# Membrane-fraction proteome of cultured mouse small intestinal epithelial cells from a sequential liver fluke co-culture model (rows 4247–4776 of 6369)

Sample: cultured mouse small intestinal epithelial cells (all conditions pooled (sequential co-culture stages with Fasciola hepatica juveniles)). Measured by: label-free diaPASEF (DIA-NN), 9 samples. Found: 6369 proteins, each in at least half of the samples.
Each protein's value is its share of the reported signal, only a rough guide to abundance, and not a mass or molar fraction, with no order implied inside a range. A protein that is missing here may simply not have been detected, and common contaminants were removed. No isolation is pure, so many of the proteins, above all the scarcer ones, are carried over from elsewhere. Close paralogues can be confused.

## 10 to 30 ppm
4931406C07Rik; Aak1: known location: cell membrane and membrane; Aarsd1: known location: cytoplasm; Aatk: known location: membrane and cytoplasm; Abcb6: known location: cell membrane and mitochondrion; Abcf3; Abhd2: known location: cell membrane and cytoplasmic vesicle; Abr: known location: cell projection and dendritic spine; Ackr3: known location: cell membrane and early endosome; Adamts1: known location: secreted and extracellular space; Adgra2: known location: cell membrane and cell projection; Adipor1: known location: cell membrane; Adk: known location: nucleus and cytoplasm; Adprh.
Adprs: known location: nucleus and cytoplasm; Aebp2: known location: nucleus; Agap3: known location: cytoplasm; Agpat5: known location: endoplasmic reticulum and nucleus; Aifm2: known location: lipid droplet and cell membrane; Ak5: known location: cytoplasm; Akap9: known location: Golgi and cytoplasm; Akt1: known location: cytoplasm and nucleus; Akt1s1: known location: cytoplasm and cytosol; Alad: known location: cytoplasm and cytosol; Alg1: known location: endoplasmic reticulum; Alkbh7: known location: mitochondrion; Ankh: known location: cell membrane; Ankrd27: known location: early endosome and late endosome.
Anp32e: known location: cytoplasm and nucleus; Apold1; Araf/Braf/Raf1; Arb2a: known location: nucleus and cytoplasm; Arfgap3: known location: cytoplasm and Golgi; Arfgef1: known location: cytoplasm and perinuclear region; Arfgef2: known location: cytoplasm and membrane; Arfip2: known location: Golgi; Arhgap25; Arhgef18: known location: cytoplasm and cytoskeleton; Arih1: known location: cytoplasm and nucleus; Armcx3: known location: mitochondrion and cytoplasm; Arpc1a: known location: cytoplasm and cytoskeleton; Asap2: known location: cytoplasm and Golgi.
Ascc3: known location: nucleus and cytoplasm; Asl; Atf7ip: known location: nucleus; Atg16l1: known location: cytoplasm and preautophagosomal structure membrane; Atg5: known location: cytoplasm and preautophagosomal structure membrane; Atg9a: known location: preautophagosomal structure membrane and cytoplasmic vesicle; Atp13a3: known location: recycling endosome membrane and early endosome membrane; Atp5f1a: known location: mitochondrion and cell membrane; AW551984; B3galt6: known location: Golgi; B4galt3: known location: Golgi; Bace2: known location: cell membrane and Golgi; Bag1: known location: nucleus and cytoplasm; Baz2a: known location: nucleus and nucleolus.
Borcs7: known location: lysosome; Brk1: known location: cytoplasm and cytoskeleton; Bsdc1; Bud13: known location: nucleus; C1galt1: known location: membrane; C1qtnf6: known location: secreted; C2cd5: known location: cytoplasmic vesicle membrane and cytoplasm; Ca2: known location: cytoplasm and cell membrane; Cactin: known location: nucleus and cytoplasm; Card19: known location: endoplasmic reticulum and mitochondrion; Casp7: known location: cytoplasm and cytosol; Casp8: known location: cytoplasm and nucleus; Cbll1: known location: nucleus and nucleoplasm; Ccdc12.
Ccdc137: known location: chromosome; Ccdc167: known location: membrane; Ccna2: known location: nucleus and cytoplasm; Cda; Cdc42bpa: known location: cytoplasm and cell projection; Cdk5: known location: nucleus and cytoplasm; Cdk7: known location: nucleus and cytoplasm; Cdkn2a: known location: nucleus and nucleolus; Cfdp1: known location: chromosome and centromere; Cggbp1: known location: nucleus; Chaf1a: known location: nucleus; Chaf1b: known location: nucleus and cytoplasm; Champ1: known location: nucleus and chromosome; Chchd5: known location: mitochondrion.
Chlsn: known location: secreted; Chst12: known location: Golgi; Cic: known location: nucleus; Ckb: known location: cytoplasm and cytosol; Cks1b; Clcn3: known location: cytoplasmic vesicle and secretory vesicle membrane; Clcn6: known location: late endosome membrane; Clec1a: known location: membrane; Clic5: known location: Golgi and cytoplasm; Cnksr3: known location: cytoplasm and apical cell membrane; Cnnm4: known location: cell membrane; Cnot8: known location: cytoplasm and nucleus; Cnrip1; COA4: known location: mitochondrion.
Cobll1; Col12a1: known location: secreted and extracellular space; Commd5: known location: nucleus and cytoplasm; Commd8: known location: cytoplasm and nucleus; Cpe: known location: cytoplasmic vesicle and secretory vesicle; Cryz: known location: cytoplasm; Csgalnact2: known location: Golgi; Cwc27: known location: nucleus; Cxadr: known location: cell membrane and basolateral cell membrane; Cxxc1: known location: nucleus; Cyth3: known location: cytoplasm and cytosol; Cyth4: known location: cell membrane; Dcun1d1: known location: nucleus and cytoplasm; Ddr2: known location: cell membrane.
Dhrsx: known location: lipid droplet and secreted; Dhx33: known location: nucleus and nucleolus; Dip2a: known location: cell membrane and mitochondrion; Dip2b: known location: cell projection and dendrite; Dis3l2: known location: cytoplasm and p-body; Dlgap4: known location: membrane; Dll4: known location: cell membrane; Dmd: known location: cell membrane and sarcolemma; Dnaaf5: known location: cytoplasm and cytoplasmic granule; Dnajb1: known location: cytoplasm and nucleus; Dnajb2: known location: cytoplasm and nucleus; Dnlz: known location: mitochondrion; Dolk: known location: endoplasmic reticulum; Dpf2: known location: nucleus and cytoplasm.
Dpp9: known location: cytoplasm and cytosol; Dtnb: known location: cytoplasm and postsynaptic density; Dus3l; Dym: known location: cytoplasm and Golgi; Eefsec: known location: cytoplasm and nucleus; Eif2ak2: known location: cytoplasm and nucleus; Elmo1: known location: cytoplasm and cell membrane; Eml2: known location: cytoplasm and cytoskeleton; Ercc3: known location: nucleus; Eri1: known location: cytoplasm and nucleus; Ero1b: known location: endoplasmic reticulum; Ext1: known location: Golgi and endoplasmic reticulum; Faf1: known location: nucleus; Fahd2a: known location: mitochondrion.
Fam114a1: known location: cytoplasm; Fam171a1; Fblim1: known location: cell junction and focal adhesion; Fbxo11: known location: nucleus and chromosome; Fbxo28: known location: chromosome and centromere; Fbxo30; Fcf1: known location: nucleus and nucleolus; Fibp: known location: nucleus and endomembrane system; Fitm2: known location: endoplasmic reticulum; Fmc1: known location: mitochondrion; Fnbp1: known location: cytoplasm and cytoskeleton; Focad: known location: cell junction and focal adhesion; Foxk1: known location: nucleus and cytoplasm; Foxred1: known location: mitochondrion.
Fpgs: known location: mitochondrion and cytoplasm; Frmd6: known location: cytoplasm and cell membrane; Fuca1: known location: lysosome; Fyco1: known location: cytoplasmic vesicle and autophagosome; G6pc3: known location: endoplasmic reticulum; Gabarapl1: known location: cytoplasmic vesicle and autophagosome; Gale; Gatad1: known location: nucleus; Gcfc2: known location: nucleus and nucleoplasm; Gcnt2; Gdap2; Gemin2: known location: nucleus and gem; Gga1: known location: Golgi and endosome membrane; Git2.
Gmpr2; Gna12: known location: cell membrane and lateral cell membrane; Gnao1: known location: cell membrane and membrane; Gng10: known location: cell membrane; Gnl1; Gnl3l: known location: nucleus and nucleolus; Gnpda1: known location: cytoplasm; Golm2: known location: membrane; Gpam: known location: mitochondrion; Gpr108: known location: Golgi; Gpr146: known location: cell membrane; Gsdmd: known location: cytoplasm and cytosol; Gtf2e1: known location: nucleus; Gtf2e2: known location: nucleus.
Gtf3c5: known location: nucleus; Gtpbp1: known location: cytoplasm; Guf1: known location: mitochondrion; Hacl1: known location: peroxisome; Hdac7: known location: nucleus and cytoplasm; Hdhd2; Herc2: known location: cytoplasm and cytoskeleton; Herc4: known location: cytoplasm and cytosol; Hfe: known location: cell membrane; Hmbs: known location: cytoplasm and cytosol; Hmcn1: known location: secreted and extracellular space; Hmga1: known location: nucleus and chromosome; Hspa4l: known location: cytoplasm and nucleus; Htt: known location: cytoplasm and nucleus.
Igf1r: known location: cell membrane; Igsf8: known location: cell membrane; Inafm2; Irf2bp1: known location: nucleus; Isy1: known location: nucleus; Itsn1: known location: endomembrane system and synapse; Ivns1abp: known location: cytoplasm and cytoskeleton; Jmjd8: known location: endoplasmic reticulum and cytoplasm; Kat7: known location: nucleus and chromosome; Kbtbd2; Kctd10: known location: nucleus; Kdelr3: known location: endoplasmic reticulum and Golgi; Kiaa0319l: known location: cytoplasmic granule membrane and Golgi; Kif1b: known location: cytoplasm and cytoskeleton.
Kif2c: known location: cytoplasm and cytoskeleton; Kif3a: known location: cytoplasm and cytoskeleton; Klra4: known location: cell membrane; Kntc1: known location: cytoplasm and nucleus; Letmd1: known location: mitochondrion and nucleus; Lmbrd2: known location: cell membrane; Lmf1: known location: endoplasmic reticulum; Lox: known location: secreted and extracellular space; Loxl4: known location: secreted and extracellular space; Lrch2; Lrch3: known location: cytoplasm; Lrch4: known location: cell membrane; Lrp10: known location: membrane and coated pit; Lrp6: known location: cell membrane and endoplasmic reticulum.
Lrrc8d: known location: cell membrane and endoplasmic reticulum; Lsm14a: known location: cytoplasm and p-body; Maged1: known location: nucleus and cytoplasm; Man2a2: known location: Golgi; Map3k11: known location: cytoplasm and cytoskeleton; Map3k20: known location: cytoplasm and nucleus; Mapk10/Mapk8/Mapk9: known location: cytoplasm and membrane; Marchf6: known location: endoplasmic reticulum; Mark3: known location: cell membrane and cell projection; Mastl: known location: cytoplasm and cytoskeleton; Mat2b; Mcoln1: known location: late endosome membrane and lysosome; Mdp1; Med12: known location: nucleus.
Med18: known location: nucleus; Med22: known location: nucleus; Med4: known location: nucleus; Med6: known location: nucleus; Megf8: known location: membrane; Mfap3: known location: cell membrane; Micall1: known location: recycling endosome membrane and late endosome membrane; Mkln1: known location: cytoplasm and cytosol; Mlkl: known location: cytoplasm and cell membrane; Mmadhc: known location: cytoplasm and mitochondrion; Morf4l1: known location: nucleus; Mr1: known location: cell membrane and endoplasmic reticulum; Mterf3: known location: mitochondrion; Mtm1: known location: cytoplasm and cell membrane.
Mtmr10; Mto1: known location: mitochondrion; Mtor: known location: lysosome and endoplasmic reticulum; Mttp: known location: endoplasmic reticulum and Golgi; Mxra8: known location: cell membrane and cell junction; Mycbp2: known location: nucleus and cell projection; Myl6b; Naa35: known location: cytoplasm; Nab2: known location: nucleus; Nacc1: known location: nucleus and cytoplasm; Ncapg2: known location: nucleus; Ndrg1: known location: cytoplasm and cytosol; Ndufa12: known location: mitochondrion; Nek6: known location: cytoplasm and nucleus.
Nek9: known location: cytoplasm and nucleus; Nfatc2ip: known location: nucleus and cytoplasm; Nfkb1: known location: cytoplasm and nucleus; Nfkb2: known location: nucleus and cytoplasm; Nhlrc2: known location: cytoplasm and cytosol; Ninj1: known location: cell membrane and synaptic cell membrane; Nipbl: known location: nucleus and chromosome; Nktr: known location: cell membrane; Nme3: known location: mitochondrion and cytoplasm; Nmt2: known location: cytoplasm and membrane; Noct: known location: cytoplasm and nucleus; Nol7: known location: nucleus and nucleolus; Nosip: known location: cytoplasm and nucleus; Nrbp1: known location: cytoplasm and cell cortex.
Nsd2: known location: nucleus and chromosome; Nsmce2: known location: nucleus and chromosome; Nsun5: known location: nucleus and nucleolus; Nt5c2: known location: cytoplasm and cytosol; Nt5c3b: known location: cytoplasm; Nudcd3; Oma1: known location: mitochondrion; Ormdl3: known location: endoplasmic reticulum; Osbpl11: known location: late endosome membrane and Golgi; Osbpl3: known location: endoplasmic reticulum and cytoplasm; Osgep: known location: cytoplasm and nucleus; Oxr1: known location: mitochondrion and nucleus; Pacsin3: known location: cytoplasm and cell membrane; Parg: known location: nucleus.
Parp3: known location: nucleus and chromosome; Patl1: known location: cytoplasm and p-body; Paxbp1: known location: nucleus; Pcbp3: known location: cytoplasm; Pcdh12: known location: cell membrane and cell junction; Pcf11: known location: nucleus; Pdf: known location: mitochondrion; Pdlim2: known location: cytoplasm and cytoskeleton; Pef1: known location: cytoplasm and endoplasmic reticulum; Pex13: known location: peroxisome; Pex19: known location: cytoplasm and peroxisome; Pfdn5: known location: nucleus; Pfkp: known location: cytoplasm; Pfn2: known location: cytoplasm and cytoskeleton.
Phactr4: known location: cytoplasm and cell projection; Phax: known location: nucleus and nucleoplasm; Phlda3: known location: cytoplasm and membrane; Phldb1; Pi4k2b: known location: cytoplasm and cytosol; Pigb: known location: endoplasmic reticulum; Pign: known location: endoplasmic reticulum; Pigq: known location: membrane; Pigw: known location: endoplasmic reticulum; Pik3c3: known location: midbody and late endosome; Pik3r4: known location: late endosome and cytoplasmic vesicle; Pin4: known location: nucleus and nucleolus; Pip5k1a: known location: cell membrane and cytoplasm; Pitpnc1: known location: cytoplasm and nucleus.
Pkn1: known location: cytoplasm and nucleus; Plcd3: known location: membrane and cytoplasm; Pmm2: known location: cytoplasm; Pnpla8: known location: endoplasmic reticulum and mitochondrion; Pold2: known location: nucleus; Polr3a; Pomk: known location: endoplasmic reticulum; Pop4: known location: nucleus and nucleolus; Ppil2: known location: nucleus; Ppil3; Ppm1f; Ppp1r12c: known location: cytoplasm and cytoskeleton; Ppp1r13l: known location: cytoplasm and nucleus; Ppp1r8: known location: nucleus.
Ppp6r3: known location: cytoplasm and nucleus; Prc1: known location: nucleus and cytoplasm; Prim1; Prim2; Prkce: known location: cytoplasm and cytoskeleton; Prkd3: known location: cytoplasm and membrane; Psme4: known location: cytoplasm and cytosol; Psmf1: known location: cytoplasm and endoplasmic reticulum; Pter: known location: cytoplasm and cytosol; Ptpa: known location: cytoplasm and nucleus; Pygb; Glutaredoxin-like protein C5orf63 homolog (Q9CWB7); Qtrt1: known location: cytoplasm and mitochondrion; Rabgap1: known location: cytoplasm and cytosol.
Racgap1: known location: nucleus and cytoplasm; Rad23a: known location: nucleus; Ralgapb; Rassf1: known location: cytoplasm and cytoskeleton; Rbm15b: known location: nucleus and nucleoplasm; Rcor3/Rcor1: known location: nucleus; Rdh10: known location: microsome membrane and endoplasmic reticulum; Rdh12; Rela: known location: nucleus and cytoplasm; Reps1: known location: membrane and clathrin-coated pit; Retsat: known location: endoplasmic reticulum; Rfk: known location: cytoplasm; Rgs12: known location: nucleus and cytoplasm; Rhbdd1: known location: endoplasmic reticulum and mitochondrion.
Rhod: known location: cell membrane and early endosome; Rhoj: known location: cell membrane; Riok1: known location: cytoplasm and cytosol; Rmnd1: known location: mitochondrion; Rnf126: known location: cytoplasm and nucleus; Rnf13: known location: endoplasmic reticulum and late endosome membrane; Rnf145: known location: endoplasmic reticulum; Rnf170: known location: endoplasmic reticulum; Ropn1l: known location: cell projection and cilium; Rpap3; Rrm2: known location: cytoplasm and nucleus; Rspry1: known location: secreted; Rsrc2; Rufy1: known location: early endosome membrane.
Rundc1; Rusf1: known location: membrane; Rwdd1; Sap30bp: known location: nucleus; Saraf: known location: endoplasmic reticulum; Sash1: known location: cytoplasm; Sbno1: known location: nucleus; Scaf1: known location: nucleus; Scaf8: known location: nucleus; Scap: known location: endoplasmic reticulum and Golgi; Scd1: known location: endoplasmic reticulum and microsome membrane; Sec22a: known location: endoplasmic reticulum; Selenos: known location: endoplasmic reticulum and cytoplasm; Septin6: known location: cytoplasm and cytoskeleton.
Serpinb6b; Serpinb9; Sgce: known location: cell membrane and sarcolemma; Sh2d3c: known location: cytoplasm and cell membrane; Shoc2: known location: cytoplasm and nucleus; Sik3: known location: cytoplasm; Sipa1l1: known location: cytoplasm and cytoskeleton; Sirpa: known location: membrane; Sirt2: known location: nucleus and cytoplasm; Sirt5: known location: mitochondrion and cytoplasm; Skic3: known location: cytoplasm and nucleus; Slain2: known location: cytoplasm and cytoskeleton; Slc1a4: known location: membrane and melanosome; Slc20a2: known location: cell membrane and apical cell membrane.
Slc22a23: known location: membrane; Slc23a2: known location: cell membrane; Slc25a15: known location: mitochondrion; Slc30a6: known location: Golgi; Slc35a3: known location: Golgi; Slc35c1: known location: Golgi; Slc35d1: known location: endoplasmic reticulum; Slc4a1ap; Slc8a1: known location: cell membrane; Slx9: known location: nucleus and nucleolus; Smad3: known location: cytoplasm and nucleus; Smad4: known location: cytoplasm and nucleus; Smarcb1: known location: nucleus; Smarcc2: known location: nucleus.
Smim7: known location: membrane; Snf8: known location: cytoplasm and endosome membrane; Spin1: known location: nucleus and cytoplasm; Spty2d1: known location: nucleus and nucleolus; Srbd1; Srcap; Srd5a3: known location: endoplasmic reticulum; Srebf2: known location: endoplasmic reticulum and Golgi; Srfbp1: known location: cytoplasm and perinuclear region; Srxn1: known location: cytoplasm; Ss18: known location: nucleus; Ssu72: known location: nucleus and cytoplasm; St3gal5: known location: Golgi; St6galnac4: known location: Golgi.
Stab2: known location: cytoplasm and cell membrane; Stat3: known location: cytoplasm and nucleus; Stat6: known location: cytoplasm and nucleus; Stxbp5: known location: cytoplasm and cell membrane; Suco: known location: rough endoplasmic reticulum membrane; Suz12: known location: nucleus and chromosome; Syf2: known location: nucleus; Syne2: known location: nucleus and sarcoplasmic reticulum membrane; Taok1: known location: cytoplasm; Tbc1d10b: known location: cytoplasm; Tbc1d20: known location: membrane; Tbc1d22a; Tbc1d23: known location: Golgi and cytoplasmic vesicle; Tbc1d5: known location: endosome membrane and cytoplasmic vesicle.
Tbc1d9b: known location: membrane; Tbcb: known location: cytoplasm and cytoskeleton; Tbk1: known location: cytoplasm; Tcf20: known location: nucleus; Tctn1: known location: cytoplasm and cytoskeleton; Tep1: known location: nucleus and chromosome; Tgm2: known location: cytoplasm and cytosol; Tha1; Them4: known location: cell membrane and cell projection; Tiprl: known location: cytoplasm; Tm7sf2: known location: endoplasmic reticulum and microsome membrane; Tmem115: known location: Golgi; Tmem120b: known location: nucleus; Tmem143: known location: membrane.
Tmem192: known location: lysosome and late endosome; Tmem47: known location: membrane and cell junction; Tmppe; Tnfrsf22: known location: cell membrane and secreted; Toe1: known location: nucleus and nucleolus; Tpcn1: known location: lysosome and endosome membrane; Tpx2: known location: nucleus and cytoplasm; Trappc2b; Trappc9: known location: Golgi and endoplasmic reticulum; Trex1: known location: nucleus and cytoplasm; Trim24: known location: nucleus and cytoplasm; Trim27: known location: nucleus and cytoplasm; Trio: known location: cytoplasm and cell projection; Trir.
Trit1: known location: mitochondrion and cytoplasm; Trmt1l: known location: nucleus and nucleolus; Trmt2a: known location: cytoplasm and cytosol; Trmt6: known location: nucleus; Trrap: known location: nucleus; Tsen34: known location: nucleus and nucleolus; Tspan4: known location: membrane; Ttc17: known location: cytoplasm and cell membrane; Tubb2b: known location: cytoplasm and cytoskeleton; Tulp3: known location: nucleus and cell membrane; Txnip: known location: cytoplasm; Txnrd2: known location: mitochondrion; Tyms: known location: nucleus and cytoplasm; Uba3.
Ube2o: known location: cytoplasm and nucleus; Ube4b: known location: cytoplasm and nucleus; Ubl3: known location: cell membrane; Uckl1: known location: cytoplasm and nucleus; Upf2: known location: cytoplasm and perinuclear region; Uqcc4: known location: mitochondrion; Urb1: known location: nucleus and nucleolus; Uri1: known location: nucleus and cytoplasm; Usp15: known location: cytoplasm and nucleus; Usp8: known location: cytoplasm and nucleus; Utp23: known location: nucleus and nucleolus; Utp6: known location: nucleus and nucleolus; Vav3; Vps26c: known location: endosome.
Vps51: known location: Golgi and recycling endosome; Vps52: known location: Golgi and endosome membrane; Vrk2: known location: cytoplasm and endoplasmic reticulum; Wars2: known location: mitochondrion; Washc1: known location: early endosome membrane and recycling endosome membrane; Washc2: known location: early endosome membrane and cell membrane; Washc3: known location: early endosome; Wdr20; Wrnip1: known location: nucleus and cytoplasm; Wwox: known location: cytoplasm and nucleus; Xpo5: known location: nucleus and cytoplasm; Xpot: known location: nucleus and cytoplasm; Xylt2: known location: Golgi and secreted; Yeats2: known location: nucleus.
Ypel5: known location: nucleus and cytoplasm; Ythdf3: known location: cytoplasm and cytosol; Zbtb7a: known location: nucleus; Zc3h7b; Zdhhc5: known location: cell membrane; Zdhhc7: known location: Golgi; Zfp36l2: known location: nucleus and cytoplasm; Zfyve27: known location: recycling endosome membrane and endoplasmic reticulum; Zmym4; Znf638: known location: nucleus; Zranb2: known location: nucleus; Zwint: known location: nucleus and chromosome.